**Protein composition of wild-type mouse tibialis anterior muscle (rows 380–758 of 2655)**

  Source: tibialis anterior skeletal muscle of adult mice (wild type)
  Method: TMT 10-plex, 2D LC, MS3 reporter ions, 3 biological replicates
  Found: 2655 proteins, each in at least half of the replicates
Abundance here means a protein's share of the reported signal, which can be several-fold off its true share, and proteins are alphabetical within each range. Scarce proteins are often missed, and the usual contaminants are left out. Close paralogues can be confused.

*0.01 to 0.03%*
  Aamdc – Mth938 domain-containing protein [Q8R0P4]
  Aars1 – Alanine--tRNA ligase, cytoplasmic [Q8BGQ7]
  Abce1 – ATP-binding cassette sub-family E member 1 [P61222]
  Acad8 – Isobutyryl-CoA dehydrogenase, mitochondrial [Q9D7B6]
  Acad9 – Complex I assembly factor ACAD9, mitochondrial [Q8JZN5]
  Aco1 – Cytoplasmic aconitate hydratase [P28271]
  Acp1 – Low molecular weight phosphotyrosine protein phosphatase [Q9D358]
  Adh1 – Alcohol dehydrogenase 1 [P00329]
  Afg3l2 – Mitochondrial inner membrane m-AAA protease component AFG3L2 [Q8JZQ2]
  Ahsg – Alpha-2-HS-glycoprotein [P29699]
  Aldh1a1 – Aldehyde dehydrogenase 1A1 [P24549]
  Aldh2 – Aldehyde dehydrogenase, mitochondrial [P47738]
  Aldh4a1 – Delta-1-pyrroline-5-carboxylate dehydrogenase, mitochondrial [Q8CHT0]
  Anxa11 – Annexin A11 [P97384]
  Apoo – MICOS complex subunit Mic26 [Q9DCZ4]
  Apool – MICOS complex subunit Mic27 [Q78IK4]
  Aspn – Asporin [Q99MQ4]
  Asrgl1 – Isoaspartyl peptidase/L-asparaginase [Q8C0M9]
  Atic – Bifunctional purine biosynthesis protein ATIC [Q9CWJ9]
  Atl2 – Atlastin-2 [Q6PA06]
  Atox1 – Copper transport protein ATOX1 [O08997]
  Atp1b2 – Sodium/potassium-transporting ATPase subunit beta-2 [P14231]
  Bcap31 – B-cell receptor-associated protein 31 [Q61335]
  Bcat2 – Branched-chain-amino-acid aminotransferase, mitochondrial [O35855]
  Bgn – Biglycan [P28653]
  C1qbp – Complement component 1 Q subcomponent-binding protein, mitochondrial [O35658]
  Cab39 – Calcium-binding protein 39 [Q06138]
  Cacnb1 – Voltage-dependent L-type calcium channel subunit beta-1 [Q8R3Z5]
  Calu – Calumenin [O35887]
  Canx – Calnexin [P35564]
  Capn3 – Calpain-3 [Q64691]
  Carnmt1 – Carnosine N-methyltransferase [Q80UY1]
  Cat – Catalase [P24270]
  Cavin2 – Caveolae-associated protein 2 [Q63918]
  Cavin4 – Caveolae-associated protein 4 [A2AMM0]
  Cct5 – T-complex protein 1 subunit epsilon [P80316]
  Cct7 – T-complex protein 1 subunit eta [P80313]
  Cfl1 – Cofilin-1 [P18760]
  Chchd3 – MICOS complex subunit Mic19 [Q9CRB9]
  Clip1 – CAP-Gly domain-containing linker protein 1 [Q922J3]
  Clybl – Citramalyl-CoA lyase, mitochondrial [Q8R4N0]
  Col4a2 – Collagen alpha-2(IV) chain [P08122]
  Cops4 – COP9 signalosome complex subunit 4 [O88544]
  Coq5 – 2-methoxy-6-polyprenyl-1,4-benzoquinol methylase, mitochondrial [Q9CXI0]
  Cox7a2 – Cytochrome c oxidase subunit 7A2, mitochondrial [P48771]
  Cox7c – Cytochrome c oxidase subunit 7C, mitochondrial [P17665]
  Cpt2 – Carnitine O-palmitoyltransferase 2, mitochondrial [P52825]
  Cyb5r1 – NADH-cytochrome b5 reductase 1 [Q9DB73]
  Dag1 – Dystroglycan 1 [Q62165]
  Dars1 – Aspartate--tRNA ligase, cytoplasmic [Q922B2]
  Dbt – Lipoamide acyltransferase component of branched-chain alpha-keto acid dehydrogenase complex, mitochondrial [P53395]
  Dnaja2 – DnaJ homolog subfamily A member 2 [Q9QYJ0]
  Dnaja4 – DnaJ homolog subfamily A member 4 [Q9JMC3]
  Dnajb4 – DnaJ homolog subfamily B member 4 [Q9D832]
  Dnm1l – Dynamin-1-like protein [Q8K1M6]
  Dtna – Dystrobrevin alpha [Q9D2N4]
  Dusp3 – Dual specificity protein phosphatase 3 [Q9D7X3]
  Eci2 – Enoyl-CoA delta isomerase 2 [Q9WUR2]
  Ecpas – Proteasome adapter and scaffold protein ECM29 [Q6PDI5]
  Eef1b – Elongation factor 1-beta [O70251]
  Ehd1 – EH domain-containing protein 1 [Q9WVK4]
  Eif4a2 – Eukaryotic initiation factor 4A-II [P10630]
  Eif4g1 – Eukaryotic translation initiation factor 4 gamma 1 [Q6NZJ6]
  Eno2 – Gamma-enolase [P17183]
  Ephx2 – Bifunctional epoxide hydrolase 2 [P34914]
  Etfb – Electron transfer flavoprotein subunit beta [Q9DCW4]
  Fech – Ferrochelatase, mitochondrial [P22315]
  Fgb – Fibrinogen beta chain [Q8K0E8]
  Fgg – Fibrinogen gamma chain [Q8VCM7]
  Fkbp3 – Peptidyl-prolyl cis-trans isomerase FKBP3 [Q62446]
  Fmod – Fibromodulin [P50608]
  Fn1 – Fibronectin [P11276]
  Fth1 – Ferritin heavy chain [P09528]
  Gars1 – Glycine--tRNA ligase [Q9CZD3]
  Gart – Trifunctional purine biosynthetic protein adenosine-3 [Q64737]
  Gdi1 – Rab GDP dissociation inhibitor alpha [P50396]
  Glod4 – Glyoxalase domain-containing protein 4 [Q9CPV4]
  Glrx – Glutaredoxin-1 [Q9QUH0]
  Grhpr – Glyoxylate reductase/hydroxypyruvate reductase [Q91Z53]
  Gsn – Gelsolin [P13020]
  Gstm2 – Glutathione S-transferase Mu 2 [P15626]
  Gsto1 – Glutathione S-transferase omega-1 [O09131]
  H1-5 – Histone H1.5 [P43276]
  Hibadh – 3-hydroxyisobutyrate dehydrogenase, mitochondrial [Q99L13]
  Hint1 – Adenosine 5'-monophosphoramidase HINT1 [P70349]
  Hnrnpa2b1 – Heterogeneous nuclear ribonucleoproteins A2/B1 [O88569]
  Hnrnpu – Heterogeneous nuclear ribonucleoprotein U [Q8VEK3]
  Hsdl2 – Hydroxysteroid dehydrogenase-like protein 2 [Q2TPA8]
  Hsp90aa1 – Heat shock protein HSP 90-alpha [P07901]
  Hspb7 – Heat shock protein beta-7 [P35385]
  Idh1 – Isocitrate dehydrogenase [NADP] cytoplasmic [O88844]
  Ipo5 – Importin-5 [Q8BKC5]
  Itgb1 – Integrin beta-1 [P09055]
  Kera – Keratocan [O35367]
  Kgd4 – Alpha-ketoglutarate dehydrogenase component 4 [Q9CQX8]
  Klhl40 – Kelch-like protein 40 [Q9D783]
  Kpnb1 – Importin subunit beta-1 [P70168]
  Lap3 – Cytosol aminopeptidase [Q9CPY7]
  Lmnb1 – Lamin-B1 [P14733]
  Lonp1 – Lon protease homolog, mitochondrial [Q8CGK3]
  Lta4h – Leukotriene A-4 hydrolase [P24527]
  Lypla1 – Acyl-protein thioesterase 1 [P97823]
  Me1 – NADP-dependent malic enzyme [P06801]
  Me3 – NADP-dependent malic enzyme, mitochondrial [Q8BMF3]
  Micos13 – MICOS complex subunit MIC13 [Q8R404]
  Mlec – Malectin [Q6ZQI3]
  Mpst – 3-mercaptopyruvate sulfurtransferase [Q99J99]
  Msn – Moesin [P26041]
  Mtatp8 – ATP synthase F(0) complex subunit 8 [P03930]
  Mtnd1 – NADH-ubiquinone oxidoreductase chain 1 [P03888]
  Mtnd5 – NADH-ubiquinone oxidoreductase chain 5 [P03921]
  Mtx2 – Metaxin-2 [O88441]
  Myl6 – Myosin light polypeptide 6 [Q60605]
  Myoz2 – Myozenin-2 [Q9JJW5]
  Mypn – Myopalladin [Q5DTJ9]
  Ncl – Nucleolin [P09405]
  Ndufa2 – NADH dehydrogenase [ubiquinone] 1 alpha subcomplex subunit 2 [Q9CQ75]
  Ndufa8 – NADH dehydrogenase [ubiquinone] 1 alpha subcomplex subunit 8 [Q9DCJ5]
  Ndufab1 – Acyl carrier protein, mitochondrial [Q9CR21]
  Ndufs5 – NADH dehydrogenase [ubiquinone] iron-sulfur protein 5 [Q99LY9]
  Nutf2 – Nuclear transport factor 2 [P61971]
  Pbxip1 – Pre-B-cell leukemia transcription factor-interacting protein 1 [Q3TVI8]
  Pc – Pyruvate carboxylase, mitochondrial [Q05920]
  Pcmt1 – Protein-L-isoaspartate(D-aspartate) O-methyltransferase [P23506]
  Pdia3 – Protein disulfide-isomerase A3 [P27773]
  Pfn2 – Profilin-2 [Q9JJV2]
  Phpt1 – 14 kDa phosphohistidine phosphatase [Q9DAK9]
  Postn – Periostin [Q62009]
  Ppa2 – Inorganic pyrophosphatase 2, mitochondrial [Q91VM9]
  Ppia – Peptidyl-prolyl cis-trans isomerase A [P17742]
  Ppid – Peptidyl-prolyl cis-trans isomerase D [Q9CR16]
  Ppif – Peptidyl-prolyl cis-trans isomerase F, mitochondrial [Q99KR7]
  Prkab2 – 5'-AMP-activated protein kinase subunit beta-2 [Q6PAM0]
  Prkag1 – 5'-AMP-activated protein kinase subunit gamma-1 [O54950]
  Prxl2b – Prostamide/prostaglandin F synthase [Q9DB60]
  Psma3 – Proteasome subunit alpha type-3 [O70435]
  Psma4 – Proteasome subunit alpha type-4 [Q9R1P0]
  Psma7 – Proteasome subunit alpha type-7 [Q9Z2U0]
  Psmb5 – Proteasome subunit beta type-5 [O55234]
  Psmc1 – 26S proteasome regulatory subunit 4 [P62192]
  Psmc2 – 26S proteasome regulatory subunit 7 [P46471]
  Psmc5 – 26S proteasome regulatory subunit 8 [P62196]
  Psmd1 – 26S proteasome non-ATPase regulatory subunit 1 [Q3TXS7]
  Psmd11 – 26S proteasome non-ATPase regulatory subunit 11 [Q8BG32]
  Psmd2 – 26S proteasome non-ATPase regulatory subunit 2 [Q8VDM4]
  Psmd3 – 26S proteasome non-ATPase regulatory subunit 3 [P14685]
  Psmd6 – 26S proteasome non-ATPase regulatory subunit 6 [Q99JI4]
  Qdpr – Dihydropteridine reductase [Q8BVI4]
  Rab10 – Ras-related protein Rab-10 [P61027]
  Rab18 – Ras-related protein Rab-18 [P35293]
  Rab7a – Ras-related protein Rab-7a [P51150]
  Rnh1 – Ribonuclease inhibitor [Q91VI7]
  Rpl10a – Large ribosomal subunit protein uL1 [P53026]
  Rpl17 – Large ribosomal subunit protein uL22 [Q9CPR4]
  Rpl18 – Large ribosomal subunit protein eL18 [P35980]
  Rpl27a – Large ribosomal subunit protein uL15 [P14115]
  Rpl34 – Large ribosomal subunit protein eL34 [Q9D1R9]
  Rpl5 – Large ribosomal subunit protein uL18 [P47962]
  Rplp0 – Large ribosomal subunit protein uL10 [P14869]
  Rplp2 – Large ribosomal subunit protein P2 [P99027]
  Rpn1 – Dolichyl-diphosphooligosaccharide--protein glycosyltransferase subunit 1 [Q91YQ5]
  Rps11 – Small ribosomal subunit protein uS17 [P62281]
  Rps17 – Small ribosomal subunit protein eS17 [P63276]
  Rps19 – Small ribosomal subunit protein eS19 [Q9CZX8]
  Rps20 – Small ribosomal subunit protein uS10 [P60867]
  Rps9 – Small ribosomal subunit protein uS4 [Q6ZWN5]
  S100a6 – Protein S100-A6 [P14069]
  Sar1b – Small COPII coat GTPase SAR1B [Q9CQC9]
  Sars1 – Serine--tRNA ligase, cytoplasmic [P26638]
  Scrn3 – Secernin-3 [Q3TMH2]
  Serbp1 – SERPINE1 mRNA-binding protein 1 [Q9CY58]
  Serpina1b – Alpha-1-antitrypsin 1-2 [P22599]
  Sh3bgr – SH3 domain-binding glutamic acid-rich protein [Q9WUZ7]
  Slc16a3 – Monocarboxylate transporter 4 [P57787]
  Slc25a20 – Mitochondrial carnitine/acylcarnitine carrier protein [Q9Z2Z6]
  Slc25a5 – ADP/ATP translocase 2 [P51881]
  Slc37a4 – Solute carrier family 37 (glucose-6-phosphate transporter), member 4 [A0A1L1SUI3]
  Slc4a1 – Band 3 anion transport protein [P04919]
  Snta1 – Alpha-1-syntrophin [Q61234]
  Spr – Sepiapterin reductase [Q64105]
  Strap – Serine-threonine kinase receptor-associated protein [Q9Z1Z2]
  Suclg2 – Succinate--CoA ligase [GDP-forming] subunit beta, mitochondrial [Q9Z2I8]
  Sycp1 – Synaptonemal complex protein 1 [Q62209]
  Synpo – Synaptopodin [Q8CC35]
  Taldo1 – Transaldolase [Q93092]
  Tcp1 – T-complex protein 1 subunit alpha [P11983]
  Tfam – Transcription factor A, mitochondrial [P40630]
  Thbs4 – Thrombospondin-4 [Q9Z1T2]
  Tln1 – Talin-1 [P26039]
  Tln2 – Talin-2 [Q71LX4]
  Tmem38a – Trimeric intracellular cation channel type A [Q3TMP8]
  Tnxb – Tenascin X [O35452]
  Tpp2 – Tripeptidyl-peptidase 2 [Q64514]
  Trap1 – Heat shock protein 75 kDa, mitochondrial [Q9CQN1]
  Tuba8 – Tubulin alpha-8 chain [Q9JJZ2]
  Uggt1 – UDP-glucose:glycoprotein glucosyltransferase 1 [Q6P5E4]
  Uqcr10 – Cytochrome b-c1 complex subunit 9 [Q8R1I1]
  Usp14 – Ubiquitin carboxyl-terminal hydrolase 14 [Q9JMA1]
  Usp5 – Ubiquitin carboxyl-terminal hydrolase 5 [P56399]
  Vwa8 – von Willebrand factor A domain-containing protein 8 [Q8CC88]
  Xirp1 – Xin actin-binding repeat-containing protein 1 [O70373]
  Yars1 – Tyrosine--tRNA ligase, cytoplasmic [Q91WQ3]

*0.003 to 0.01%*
  Abcb7 – Iron-sulfur clusters transporter ABCB7, mitochondrial [Q61102]
  Acacb – Acetyl-CoA carboxylase 2 [E9Q4Z2]
  Acot13 – Acyl-coenzyme A thioesterase 13 [Q9CQR4]
  Actn4 – Alpha-actinin-4 [P57780]
  Adk – Adenosine kinase [P55264]
  Agpat3 – 1-acyl-sn-glycerol-3-phosphate acyltransferase gamma [Q9D517]
  Aimp1 – Aminoacyl tRNA synthase complex-interacting multifunctional protein 1 [P31230]
  Akr1b10 – Aldo-keto reductase family 1, member B10 (aldose reductase) [G5E895]
  Aldh7a1 – Alpha-aminoadipic semialdehyde dehydrogenase [Q9DBF1]
  Ank1 – Ankyrin-1 [Q02357]
  Apeh – Acylamino-acid-releasing enzyme [Q8R146]
  Apoa4 – Apolipoprotein A-IV [P06728]
  Art3 – Ecto-ADP-ribosyltransferase 3 [Q8R2G4]
  Atad1 – Outer mitochondrial transmembrane helix translocase [Q9D5T0]
  Atad3a – ATPase family AAA domain-containing protein 3A [Q925I1]
  Atp5mf – ATP synthase F(0) complex subunit f, mitochondrial [P56135]
  Auh – Methylglutaconyl-CoA hydratase, mitochondrial [Q9JLZ3]
  Bcl2l13 – Bcl-2-like protein 13 [P59017]
  Bdh1 – D-beta-hydroxybutyrate dehydrogenase, mitochondrial [Q80XN0]
  Blvra – Biliverdin reductase A [Q9CY64]
  Blvrb – Flavin reductase (NADPH) [Q923D2]
  Bphl – Serine hydrolase BPHL [Q8R164]
  Bpnt1 – 3'(2'),5'-bisphosphate nucleotidase 1 [Q9Z0S1]
  Ca1 – Carbonic anhydrase 1 [P13634]
  Camk2g – Calcium/calmodulin-dependent protein kinase type II subunit gamma [Q923T9]
  Cap2 – Adenylyl cyclase-associated protein 2 [Q9CYT6]
  Capn2 – Calpain-2 catalytic subunit [O08529]
  Cast – Calpastatin [P51125]
  Cbr4 – 3-oxoacyl-[acyl-carrier-protein] reductase [Q91VT4]
  Cct2 – T-complex protein 1 subunit beta [P80314]
  Cct4 – T-complex protein 1 subunit delta [P80315]
  Cct6a – T-complex protein 1 subunit zeta [P80317]
  Ces1c – Carboxylesterase 1C [P23953]
  Cisd3 – CDGSH iron-sulfur domain-containing protein 3, mitochondrial [B1AR13]
  Cmpk1 – UMP-CMP kinase [Q9DBP5]
  Cndp2 – Cytosolic non-specific dipeptidase [Q9D1A2]
  Col15a1 – Collagen alpha-1(XV) chain [O35206]
  Coq6 – Ubiquinone biosynthesis monooxygenase COQ6, mitochondrial [Q8R1S0]
  Cp – Ceruloplasmin [Q61147]
  Cpa3 – Mast cell carboxypeptidase A [P15089]
  Cse1l – Exportin-2 [Q9ERK4]
  Ctsb – Cathepsin B [P10605]
  Ctsd – Cathepsin D [P18242]
  Cul2 – Cullin-2 [Q9D4H8]
  Cul5 – Cullin-5 [Q9D5V5]
  Cyb5r3 – NADH-cytochrome b5 reductase 3 [Q9DCN2]
  Ddx1 – ATP-dependent RNA helicase DDX1 [Q91VR5]
  Dhrs4 – Dehydrogenase/reductase SDR family member 4 [Q99LB2]
  Dnajb11 – DnaJ homolog subfamily B member 11 [Q99KV1]
  Dpp3 – Dipeptidyl peptidase 3 [Q99KK7]
  Dpysl2 – Dihydropyrimidinase-related protein 2 [O08553]
  Dstn – Destrin [Q9R0P5]
  Dync1li1 – Cytoplasmic dynein 1 light intermediate chain 1 [Q8R1Q8]
  Eef1d – Elongation factor 1-delta [P57776]
  Eif2s1 – Eukaryotic translation initiation factor 2 subunit 1 [Q6ZWX6]
  Eif4a1 – Eukaryotic initiation factor 4A-I [P60843]
  Eif5 – Eukaryotic translation initiation factor 5 [P59325]
  Elob – Elongin-B [P62869]
  Eml1 – Echinoderm microtubule-associated protein-like 1 [Q05BC3]
  Etf1 – Eukaryotic peptide chain release factor subunit 1 [Q8BWY3]
  Fahd2a – Oxaloacetate tautomerase Fahd2a, mitochondrial [Q3TC72]
  Fga – Fibrinogen alpha chain [E9PV24]
  Fitm1 – Fat storage-inducing transmembrane protein 1 [Q91V79]
  Fxr1 – RNA-binding protein FXR1 [Q61584]
  Gc – Vitamin D-binding protein [P21614]
  Gfm1 – Elongation factor G, mitochondrial [Q8K0D5]
  Gmpr – GMP reductase 1 [Q9DCZ1]
  Gpd1l – Glycerol-3-phosphate dehydrogenase 1-like protein [Q3ULJ0]
  Gpx1 – Glutathione peroxidase 1 [P11352]
  Grpel1 – GrpE protein homolog 1, mitochondrial [Q99LP6]
  Gstk1 – Glutathione S-transferase kappa 1 [Q9DCM2]
  H1-2 – Histone H1.2 [P15864]
  H1-4 – Histone H1.4 [P43274]
  Hars1 – Histidine--tRNA ligase, cytoplasmic [Q61035]
  Hdgf – Hepatoma-derived growth factor [P51859]
  Hint2 – Adenosine 5'-monophosphoramidase HINT2 [Q9D0S9]
  Hrc – Histidine rich calcium binding protein, isoform CRA_a [G5E8J6]
  Hsd17b10 – 3-hydroxyacyl-CoA dehydrogenase type-2 [O08756]
  Hspb2 – Heat shock protein beta-2 [Q99PR8]
  Iars2 – Isoleucine--tRNA ligase, mitochondrial [Q8BIJ6]
  Kars1 – Lysine--tRNA ligase [Q99MN1]
  Kif5b – Kinesin-1 heavy chain [Q61768]
  Kng1 – Kininogen-1 [O08677]
  Kpna3 – Importin subunit alpha-4 [O35344]
  Ktn1 – Kinectin [Q61595]
  Lama4 – Laminin subunit alpha-4 [P97927]
  Lcmt1 – Leucine carboxyl methyltransferase 1 [A0A0U1RNF2]
  Map2k1 – Dual specificity mitogen-activated protein kinase kinase 1 [P31938]
  Mapk12 – Mitogen-activated protein kinase 12 [O08911]
  Mccc2 – Methylcrotonoyl-CoA carboxylase beta chain, mitochondrial [Q3ULD5]
  Mpz – Myelin protein P0 [P27573]
  Mtch2 – Mitochondrial carrier homolog 2 [Q791V5]
  Mtco1 – Cytochrome c oxidase subunit 1 [P00397]
  Mug1 – Murinoglobulin-1 [P28665]
  Myo1c – Unconventional myosin-Ic [Q9WTI7]
  Naxe – NAD(P)H-hydrate epimerase [Q8K4Z3]
  Ndufa3 – NADH dehydrogenase [ubiquinone] 1 alpha subcomplex subunit 3 [Q9CQ91]
  Ndufa6 – NADH dehydrogenase [ubiquinone] 1 alpha subcomplex subunit 6 [Q9CQZ5]
  Ndufb3 – NADH dehydrogenase [ubiquinone] 1 beta subcomplex subunit 3 [Q9CQZ6]
  Ndufb8 – NADH dehydrogenase [ubiquinone] 1 beta subcomplex subunit 8, mitochondrial [Q9D6J5]
  Nsfl1c – NSFL1 cofactor p47 [Q9CZ44]
  Oat – Ornithine aminotransferase, mitochondrial [P29758]
  Oplah – 5-oxoprolinase [Q8K010]
  Osbp – Oxysterol-binding protein 1 [Q3B7Z2]
  Oxsr1 – Serine/threonine-protein kinase OSR1 [Q6P9R2]
  Pacsin3 – Protein kinase C and casein kinase II substrate protein 3 [Q99JB8]
  Pafah1b1 – Platelet-activating factor acetylhydrolase IB subunit beta [P63005]
  Paics – Bifunctional phosphoribosylaminoimidazole carboxylase/phosphoribosylaminoimidazole succinocarboxamide synthetase [Q9DCL9]
  Pdcd6ip – Programmed cell death 6-interacting protein [Q9WU78]
  Pdk2 – [Pyruvate dehydrogenase (acetyl-transferring)] kinase isozyme 2, mitochondrial [Q9JK42]
  Pdk4 – [Pyruvate dehydrogenase (acetyl-transferring)] kinase isozyme 4, mitochondrial [O70571]
  Pdp1 – [Pyruvate dehydrogenase [acetyl-transferring]]-phosphatase 1, mitochondrial [Q3UV70]
  Pfkfb1 – 6-phosphofructo-2-kinase/fructose-2,6-bisphosphatase 1 [P70266]
  Pgd – 6-phosphogluconate dehydrogenase, decarboxylating [Q9DCD0]
  Pitpna – Phosphatidylinositol transfer protein alpha isoform [P53810]
  Ppib – Peptidyl-prolyl cis-trans isomerase B [P24369]
  Ppm1b – Protein phosphatase 1B [P36993]
  Ppp1r12b – Protein phosphatase 1 regulatory subunit 12B [Q8BG95]
  Prkar1a – cAMP-dependent protein kinase type I-alpha regulatory subunit [Q9DBC7]
  Psma2 – Proteasome subunit alpha type-2 [P49722]
  Psma5 – Proteasome subunit alpha type-5 [Q9Z2U1]
  Psma6 – Proteasome subunit alpha type-6 [Q9QUM9]
  Psmb1 – Proteasome subunit beta type-1 [O09061]
  Psmb2 – Proteasome subunit beta type-2 [Q9R1P3]
  Psmb3 – Proteasome subunit beta type-3 [Q9R1P1]
  Psmc3 – 26S proteasome regulatory subunit 6A [O88685]
  Psmc6 – 26S proteasome regulatory subunit 10B [P62334]
  Psmd12 – 26S proteasome non-ATPase regulatory subunit 12 [Q9D8W5]
  Psmd13 – 26S proteasome non-ATPase regulatory subunit 13 [Q9WVJ2]
  Rab2a – Ras-related protein Rab-2A [P53994]
  Rad23b – UV excision repair protein RAD23 homolog B [P54728]
  Rap1a – Ras-related protein Rap-1A [P62835]
  Rmdn1 – Regulator of microtubule dynamics protein 1 [Q9DCV4]
  Rpl13 – Large ribosomal subunit protein eL13 [P47963]
  Rpl28 – Large ribosomal subunit protein eL28 [P41105]
  Rpl3l – Large ribosomal subunit protein uL3-like [E9PWZ3]
  Rps10 – Small ribosomal subunit protein eS10 [P63325]
  Rps12 – Small ribosomal subunit protein eS12 [P63323]
  Rps13 – Small ribosomal subunit protein uS15 [P62301]
  Rps15a – Small ribosomal subunit protein uS8 [P62245]
  Rps16 – Small ribosomal subunit protein uS9 [P14131]
  Rps23 – Small ribosomal subunit protein uS12 [P62267]
  Rps8 – Small ribosomal subunit protein eS8 [P62242]
  Rpsa – Small ribosomal subunit protein uS2 [P14206]
  Rsu1 – Ras suppressor protein 1 [Q01730]
  Rtcb – RNA-splicing ligase RtcB homolog [Q99LF4]
  S100a1 – Protein S100-A1 [P56565]
  S100a13 – Protein S100-A13 [P97352]
  Sacm1l – Phosphatidylinositol-3-phosphatase SAC1 [Q9EP69]
  Septin2 – Septin-2 [P42208]
  Serpinh1 – Serpin H1 [P19324]
  Sms – Spermine synthase [P97355]
  Smtnl2 – Smoothelin-like protein 2 [Q8CI12]
  Sorbs2 – Sorbin and SH3 domain-containing protein 2 [Q3UTJ2]
  Spryd4 – SPRY domain-containing protein 4 [Q91WK1]
  St13 – Hsc70-interacting protein [Q99L47]
  Sun2 – SUN domain-containing protein 2 [Q8BJS4]
  Syncrip – Heterogeneous nuclear ribonucleoprotein Q [Q7TMK9]
  Synpo2l – Synaptopodin 2-like protein [Q8BWB1]
  Sypl2 – Synaptophysin-like protein 2 [O89104]
  Tcap – Telethonin [O70548]
  Thop1 – Thimet oligopeptidase [Q8C1A5]
  Tigar – Fructose-2,6-bisphosphatase TIGAR [Q8BZA9]
  Timm44 – Mitochondrial import inner membrane translocase subunit TIM44 [O35857]
  Tkt – Transketolase [P40142]
  Tppp3 – Tubulin polymerization-promoting protein family member 3 [Q9CRB6]
  Trip10 – Cdc42-interacting protein 4 [Q8CJ53]
  Ube2k – Ubiquitin-conjugating enzyme E2 K [P61087]
  Ufc1 – Ubiquitin-fold modifier-conjugating enzyme 1 [Q9CR09]
  Uqcrh – Cytochrome b-c1 complex subunit 6, mitochondrial [P99028]
  Uso1 – General vesicular transport factor p115 [Q9Z1Z0]
  Usp15 – Ubiquitin carboxyl-terminal hydrolase 15 [Q8R5H1]
  Vps26a – Vacuolar protein sorting-associated protein 26A [P40336]
  Wars1 – Tryptophan--tRNA ligase, cytoplasmic [P32921]
  Wfs1 – Wolframin [P56695]
  Xpo1 – Exportin-1 [Q6P5F9]
  Ykt6 – Synaptobrevin homolog YKT6 [Q9CQW1]